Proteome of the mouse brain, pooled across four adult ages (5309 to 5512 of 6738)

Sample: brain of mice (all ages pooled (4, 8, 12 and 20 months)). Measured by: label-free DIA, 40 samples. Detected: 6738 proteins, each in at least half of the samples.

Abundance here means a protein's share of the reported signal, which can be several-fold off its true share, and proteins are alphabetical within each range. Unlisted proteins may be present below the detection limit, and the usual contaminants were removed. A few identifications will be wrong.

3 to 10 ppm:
Gene	Name
2410004B18Rik	RIKEN cDNA 2410004B18 gene
Aagab	Alpha- and gamma-adaptin-binding protein p34
Aasdhppt	L-aminoadipate-semialdehyde dehydrogenase-phosphopantetheinyl transferase
Acap3	ArfGAP with coiled-coil, ankyrin repeat and PH domains 3
Adarb1	Double-stranded RNA-specific editase 1
Adck5	Uncharacterized aarF domain-containing protein kinase 5
Adh1	Alcohol dehydrogenase 1
Ahsg	Alpha-2-HS-glycoprotein
Aldh1a2	Retinal dehydrogenase 2
Anapc4	Anaphase-promoting complex subunit 4
Ankrd13a	Ankyrin repeat domain-containing protein 13A
Anks1a	Ankyrin repeat and SAM domain-containing protein 1A
Ap1s2	AP-1 complex subunit sigma-2
Arc	Activity-regulated cytoskeleton-associated protein
Arhgap12	Rho GTPase-activating protein 12
Arhgef26	Rho guanine nucleotide exchange factor (GEF) 26
Atg2a	Autophagy-related protein 2 homolog A
Aup1	Lipid droplet-regulating VLDL assembly factor AUP1
B4gat1	Beta-1,4-glucuronyltransferase 1
Bmpr1a	Bone morphogenetic protein receptor type-1A
Bola3	BolA-like protein 3
Bri3	Membrane protein BRI3
Cabp1	Calcium-binding protein 1
Cacna1c	Voltage-dependent L-type calcium channel subunit alpha-1C
Cacnb2	Voltage-dependent L-type calcium channel subunit beta-2
Cacng5	Voltage-dependent calcium channel gamma-5 subunit
Ccdc28a	Coiled-coil domain-containing 28A
Ccdc97	Coiled-coil domain-containing protein 97
Ccnk	Cyclin-K
Cdc26	Anaphase-promoting complex subunit CDC26
Cdc40	Pre-mRNA-processing factor 17
Cdc42ep2	Cdc42 effector protein 2
Cdc73	Parafibromin
Cdh6	Cadherin-6
Cdh8	Cadherin-8
Ckm	Creatine kinase M-type
Cnot3	CCR4-NOT transcription complex subunit 3
Cnot4	CCR4-NOT transcription complex subunit 4
Cnot7	CCR4-NOT transcription complex subunit 7
Crlf3	Cytokine receptor-like factor 3
Crppa	D-ribitol-5-phosphate cytidylyltransferase
Cstf1	Cleavage stimulation factor subunit 1
Cyth3	Cytohesin-3
Dact3	Dapper homolog 3
Dbndd1	Dysbindin domain-containing protein 1
Dcx	Neuronal migration protein doublecortin
Dda1	DET1- and DDB1-associated protein 1
Ddx19b	RNA helicase
Des	Desmin
Dixdc1	Dixin
Dmac2	Distal membrane-arm assembly complex protein 2
Dnajb5	DnaJ homolog subfamily B member 5
Dtnb	Dystrobrevin beta
Dusp14	Dual specificity protein phosphatase 14
Dusp22	Dual specificity protein phosphatase 22
Dync2h1	Cytoplasmic dynein 2 heavy chain 1
Eeig1	Early estrogen-induced gene 1 protein
Eml5	Echinoderm microtubule-associated protein-like 5
Enpp1	Ectonucleotide pyrophosphatase/phosphodiesterase family member 1
Evi2a	Protein EVI2A
Fads6	Fatty acid desaturase 6
Fchsd2	F-BAR and double SH3 domains protein 2
Fem1al/Fem1aa	Protein fem-1 homolog A-like
Flrt1	Leucine-rich repeat transmembrane protein FLRT1
Frmd4a	FERM domain-containing protein 4A
Fryl	FRY-like transcription coactivator
Gabarap	Gamma-aminobutyric acid receptor-associated protein
Gas2l1	GAS2-like protein 1
Gatb	Glutamyl-tRNA(Gln) amidotransferase subunit B, mitochondrial
Gjc2	Gap junction gamma-2 protein
Glra1	Glycine receptor subunit alpha-1
Golga3	Golgin subfamily A member 3
Golgb1	Golgi autoantigen, golgin subfamily b, macrogolgin 1
Golm2	Protein GOLM2
Gpc6	Glypican-6
Gpr17	Uracil nucleotide/cysteinyl leukotriene receptor
Gtf2f1	General transcription factor IIF subunit 1
H1-3	Histone H1.3
Ighg1	Ig gamma-1 chain C region secreted form
Igsf1	Immunoglobulin superfamily member 1
Irf2bp1	Interferon regulatory factor 2-binding protein 1
Irs2	Insulin receptor substrate 2
Isy1	Pre-mRNA-splicing factor ISY1 homolog
Itga7	Integrin alpha-7
Jakmip1	Janus kinase and microtubule-interacting protein 1
Kcnip3	Calsenilin
Kcnk1	Potassium channel subfamily K member 1
Kctd6	BTB/POZ domain-containing protein KCTD6
Kif3c	Kinesin-like protein KIF3C
Limd2	LIM domain-containing protein 2
Lrfn2	Leucine-rich repeat and fibronectin type-III domain-containing protein 2
Lrrc20	Leucine-rich repeat-containing protein 20
Lrrfip1	Leucine-rich repeat flightless-interacting protein 1
Lss	Lanosterol synthase
Maged2	MAGE family member D2
Map9	Microtubule-associated protein 9
Mcfd2	Multiple coagulation factor deficiency protein 2 homolog
Mdk	Midkine
Meak7	MTOR-associated protein MEAK7
Mef2a	Myocyte-specific enhancer factor 2A
Mest	Mesoderm-specific transcript protein
Mib2	E3 ubiquitin-protein ligase MIB2
Mif4gd	MIF4G domain-containing protein
Mon1a	Vacuolar fusion protein MON1 homolog A
Mon1b	Vacuolar fusion protein MON1 homolog B
Mrpl48	Large ribosomal subunit protein mL48
Mrps33	Small ribosomal subunit protein mS33
Mtmr10	Myotubularin-related protein 10
Mvb12b	Multivesicular body subunit 12B
Nacc1	Nucleus accumbens-associated protein 1
Nde1	Nuclear distribution protein nudE homolog 1
Nexn	Nexilin
Nmnat1	Nicotinamide/nicotinic acid mononucleotide adenylyltransferase 1
Nosip	Nitric oxide synthase-interacting protein
Nrip3	Nuclear receptor-interacting protein 3
Nsg2	Neuronal vesicle trafficking-associated protein 2
Nudt19	Acyl-coenzyme A diphosphatase NUDT19
Nup43	Nucleoporin Nup43
Ormdl3	ORM1-like protein 3
Otulin	Ubiquitin thioesterase otulin
Pald1	Paladin
Panx2	Pannexin-2
Papss2	Bifunctional 3'-phosphoadenosine 5'-phosphosulfate synthase 2
Pdlim4	PDZ and LIM domain protein 4
Phactr4	Phosphatase and actin regulator 4
Pld2	Phospholipase D2
Plin4	Perilipin-4
Podxl	Podocalyxin
Psen1	Presenilin-1
Ptcd2	Pentatricopeptide repeat-containing protein 2, mitochondrial
Pygl	Glycogen phosphorylase, liver form
Q9CRC3	UPF0235 protein C15orf40 homolog
Rabl3	Rab-like protein 3
Rapgefl1	Rap guanine nucleotide exchange factor-like 1
Rasa2	Ras GTPase-activating protein 2
Rbm26	RNA-binding protein 26
Rbm6	RNA-binding motif protein 6
Ring1	E3 ubiquitin-protein ligase RING1
Rnf20	E3 ubiquitin-protein ligase BRE1A
Rngtt	mRNA-capping enzyme
Robo1	Roundabout homolog 1
Rusc1	AP-4 complex accessory subunit RUSC1
S100a10	Protein S100-A10
Saal1	Protein SAAL1
Sdsl	Serine dehydratase-like
Serpinb8	Serpin B8
Sh3pxd2a	SH3 and PX domain-containing protein 2A
Sidt1	SID1 transmembrane family member 1
Sipa1l3	Signal-induced proliferation-associated 1-like protein 3
Slc13a3	Na(+)/dicarboxylate cotransporter 3
Slc33a1	Acetyl-coenzyme A transporter 1
Slc5a7	High affinity choline transporter 1
Smarcd3	SWI/SNF-related matrix-associated actin-dependent regulator of chromatin subfamily D member 3
Smim8	Small integral membrane protein 8
Smug1	Single-strand selective monofunctional uracil DNA glycosylase
Smyd3	Histone-lysine N-methyltransferase SMYD3
Snx19	Sorting nexin-19
Snx24	Sorting nexin-24
Spcs1	Microsomal signal peptidase 12 kDa subunit
Spred2	Sprouty-related, EVH1 domain-containing protein 2
Srgap1	SLIT-ROBO Rho GTPase-activating protein 1
Sugp1	SURP and G-patch domain-containing protein 1
Sumf2	Inactive C-alpha-formylglycine-generating enzyme 2
Sun1	SUN domain-containing protein 1
Sybu	Syntabulin
Tanc1	Protein TANC1
Tax1bp3	Tax1-binding protein 3
Tbc1d1	TBC1 domain family member 1
Tbpl1	TATA box-binding protein-like 1
TCAIM	T-cell activation inhibitor, mitochondrial
Tceal3	Transcription elongation factor A protein-like 3
Telo2	Telomere length regulation protein TEL2 homolog
Tenm3	Teneurin-3
Thoc2	THO complex subunit 2
Tm2d2	TM2 domain-containing protein 2
Tm7sf2	Delta(14)-sterol reductase TM7SF2
Tmeff1	Tomoregulin-1
Tmem126b	Complex I assembly factor TMEM126B, mitochondrial
Tmem175	Endosomal/lysosomal proton channel TMEM175
Tnfaip8l3	Tumor necrosis factor alpha-induced protein 8-like protein 3
Tnrc6b	Trinucleotide repeat-containing gene 6B protein
Top3b	DNA topoisomerase 3-beta-1
Tor1aip2	Torsin-1A-interacting protein 2, isoform IFRG15
Tox4	TOX high mobility group box family member 4
Trhde	Thyrotropin-releasing hormone-degrading ectoenzyme
Trir	Telomerase RNA component interacting RNase
Trmt5	tRNA (guanine(37)-N(1))-methyltransferase
Tspan31	Tetraspanin-31
Ubap1	Ubiquitin-associated protein 1
Usp25	Ubiquitin carboxyl-terminal hydrolase 25
Uvrag	UV radiation resistance-associated protein
Vip	VIP peptides
Vldlr	Very low-density lipoprotein receptor
Vps13d	Vacuolar protein sorting 13D
Wtap	Pre-mRNA-splicing regulator WTAP
Xkr7	XK-related protein 7
Xpr1	Solute carrier family 53 member 1
Xxylt1	Xyloside xylosyltransferase 1
Ybx3	Y-box-binding protein 3
Ythdc1	YTH domain-containing protein 1
Zc3h11a	Zinc finger CCCH domain-containing protein 11A
Zfp512b	Zinc finger protein 512B
Zfyve19	Abscission/NoCut checkpoint regulator
Zmynd8	Zinc finger, MYND-type-containing 8